# Dynamin-1-like protein (XENTR_v90027194mg) in Xenopus tropicalis

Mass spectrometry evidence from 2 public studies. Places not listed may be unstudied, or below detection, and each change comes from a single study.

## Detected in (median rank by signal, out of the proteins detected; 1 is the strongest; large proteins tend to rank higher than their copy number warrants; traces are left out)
  embryo: rank 160 of 1900 (1 study)
  toe tip: rank 880 of 2300 (1 study)
  back skin: rank 1100 of 2100 (1 study)

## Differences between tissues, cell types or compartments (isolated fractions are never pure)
  clawed inner toe tips vs back skin [Xenopus tropicalis]: 2.7x lower (n=3)